**BAIAP2, BAI1 associated protein 2 in Gallus gallus**

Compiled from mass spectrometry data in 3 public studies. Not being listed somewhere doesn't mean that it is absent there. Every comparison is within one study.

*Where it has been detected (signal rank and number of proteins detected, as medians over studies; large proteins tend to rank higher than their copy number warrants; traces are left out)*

- liver | no. 3000 of 5300 (1 study)
- brain | no. 3900 of 6300 (1 study)

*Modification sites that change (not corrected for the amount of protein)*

- S331 phosphorylation (A0A1D5PBT7): chicken embryos (blastoderm); 4 h incubation at 37.8 °C vs diapause: 1.4-fold higher (n=3)